**SERGEF (Secretion-regulating guanine nucleotide exchange factor) in Homo sapiens**

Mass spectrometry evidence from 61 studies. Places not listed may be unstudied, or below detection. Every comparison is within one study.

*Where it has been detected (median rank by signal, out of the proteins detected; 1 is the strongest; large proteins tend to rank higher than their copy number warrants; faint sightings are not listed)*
  OPM-2 cells — #2200 of 8100 (1 study)
  LP-1 cells — #2700 of 8100 (1 study)
  subcutaneous adipose tissue — #2000 of 3900 (1 study)
  mammary xenograft tumor (Homo sapiens with Mus musculus) — #3200 of 8100 (1 study)
  LPS141 cells — #3100 of 6600 (1 study)
  D283 Med cells — #4200 of 9600 (1 study)
  cholangiocytes — #3700 of 7500 (1 study)
  NCI-H660 cells — #4200 of 9500 (1 study)
  HepG2 cells — #4000 of 8200 (3 studies, 3700 to 4700)
  HFFF-TERT fibroblasts (Homo sapiens with Human betaherpesvirus 5) — #4000 of 7800 (1 study)
  LNCaP cells — #4300 of 8800 (1 study)
  urothelial cells — #4100 of 7500 (1 study)
  urothelial cells (Homo sapiens with BK polyomavirus) — #4200 of 7500 (1 study)
  PC-3 cells — #4700 of 9000 (1 study)
  RC-K8 cells — #4500 of 7800 (1 study)
  Jurkat cells — #4300 of 6800 (3 studies, 2900 to 4800)
  cerebral organoids — #4300 of 6900 (2 studies, 4100 to 4600)
  NCI-H2030 cells — #4200 of 6200 (1 study)
  glioblastoma cells — #4600 of 7200 (1 study)
  MM.1S cells — #5000 of 8300 (1 study)
  HCT116 cells — #5400 of 9700 (2 studies, 5000 to 5800)
  NCI-H929 cells — #5100 of 8500 (1 study)
  renal proximal tubular epithelial cells — #4800 of 7500 (1 study)
  renal proximal tubular epithelial cells (Homo sapiens with BK polyomavirus) — #4800 of 7500 (1 study)
  iPSC-derived neurons — #5100 of 8200 (2 studies, 4800 to 5400)
  HEK293T cells — #5400 of 9100 (2 studies, 5000 to 5800)
  HAP1 cells — #4800 of 7100 (4 studies, 3800 to 6600)
  Huh7 cells — #6000 of 11000 (1 study)
  prefrontal cortex — #5300 of 8500 (1 study)
  OCI-Ly1 cells — #5100 of 7900 (1 study)
  lymphoma cell lines — #5800 of 9100 (1 study)
  K562 cells — #5300 of 7700 (5 studies, 3700 to 5700)
  SK-MEL-28 cells — #6400 of 11000 (1 study)
  HEK293 cells — #5900 of 9000 (3 studies, 5600 to 6600)
  JJN-3 cells — #5800 of 8400 (1 study)
  T-REx-293 cells — #6000 of 8900 (1 study)
  LS180 cells — #7000 of 11000 (1 study)
  MDA-MB-468 cells — #7200 of 11000 (1 study)

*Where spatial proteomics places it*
  cytosol — HEK293 cells, SGBS preadipocytes

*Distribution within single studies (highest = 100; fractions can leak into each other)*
  haematopoietic and lymphoid cancer cell lines 100, skin cancer cell lines 72, pleura cancer cell lines 68, thyroid cancer cells 66, down to biliary tract cancer cell lines 27
  HCC1599 cells 100, MDA-MB-231 cells 78, SUM185PE cells 76, HCC2157 cells 45, down to BT-549 cells 32
  BE-13 cells 100, PEER cells 94, DND-41 cells 76, KARPAS-45 cells 74, down to P12-ICHIKAWA cells 32

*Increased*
  E326K GCase overexpression vs empty vector — human Flp-In T-REx HEK293 cells inducibly expressing V5-FLAG-tagged GCase or empty vector — 1.4× (n=2)
  day 2 vs day 0 of neuronal differentiation — H9 human embryonic stem cells differentiating into induced neurons by NGN2 induction — 1.8× (n=2)
  day 4 vs day 0 of neuronal differentiation — H9 human embryonic stem cells differentiating into induced neurons by NGN2 induction — 1.6× (n=2)
  day 8 vs day 0 of neuronal differentiation — H9 human embryonic stem cells differentiating into induced neurons by NGN2 induction — 1.6× (n=2)
  day 10 of neuronal differentiation vs undifferentiated iPSCs — human KOLF2.1J iPSCs differentiated into neurons in culture — 1.6× (n=5)
  large cell neuroendocrine carcinoma vs adenocarcinoma — early-stage non-small cell lung cancer tumours — 1.6× (n=10)
  CDS2 knockout vs control sgRNA — human NCI-H2030 lung cancer cells — 1.6× (n=4)
  day 8 vs day 0 of neuronal induction, 2D culture — human ReNcell neural stem cells differentiated into neurons — 2.4× (n=2)
  day 18 vs day 0 of neuronal induction, 2D culture — human ReNcell neural stem cells differentiated into neurons — 2.2× (n=2)
  day 8 vs day 0 of neuronal induction, 3D culture — human ReNcell neural stem cells differentiated into neurons — 1.5× (n=2)
  day 18 vs day 0 of neuronal induction, 3D culture — human ReNcell neural stem cells differentiated into neurons — 1.6× (n=2)
  differentiation for 10 days vs undifferentiated, wild type — human SH-SY5Y neuroblastoma cells — 2× (n=3)
  temozolomide for 6 days vs untreated — human U251 glioblastoma cells under continuous temozolomide treatment — 1.8× (n=5)

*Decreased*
  covalent PIN1 inhibitor CL41 vs DMSO — cultured human cells — 1.3× (n=2)
  day 5 vs day 3 of doxycycline-induced NGN3 differentiation — human NGN3-inducible iPSC-derived neurons (NGN3m line) differentiated in culture — quantified only in Day 3 (n=3)
  day 7 of differentiation vs day 0 iPSCs — human Ff-I01 iPSCs differentiated into hepatocyte-like cells in 2D culture — 1.7× (n=3)
  day 11 of differentiation vs day 0 iPSCs — human Ff-I01 iPSCs differentiated into hepatocyte-like cells in 2D culture — 1.9× (n=3)
  day 13 of differentiation vs day 0 iPSCs — human Ff-I01 iPSCs differentiated into hepatocyte-like cells in 2D culture — 2× (n=3)
  day 17 of differentiation vs day 0 iPSCs — human Ff-I01 iPSCs differentiated into hepatocyte-like cells in 2D culture — 3.3× (n=2)
  chronic BRAF-inhibitor resistant vs parental, both DMSO-treated — human K029A melanoma cells — 1.8× (n=3)
  48 h after enzymatic dissociation vs undissociated monolayer — human induced pluripotent stem cell-derived retinal pigment epithelium monolayers — 1.3× (n=3)
  prostratin vs untreated — human U1 promonocytic cells latently infected with HIV-1 — 1.4× (n=3)
  TBXT-inhibiting DARPin D4 vs control DARPin E3_5, both with non-targeting sgRNA — human UM-Chor1 chordoma cells expressing Cas9 — 1.6× (n=3)

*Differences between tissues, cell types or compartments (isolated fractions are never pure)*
  nucleus vs cytosol, resting cells — Homo sapiens CD4+ T cells — 5.6× lower (n=3)
  membrane/organelle fraction vs cytosol, resting cells — Homo sapiens CD4+ T cells — 3.4× lower (n=3)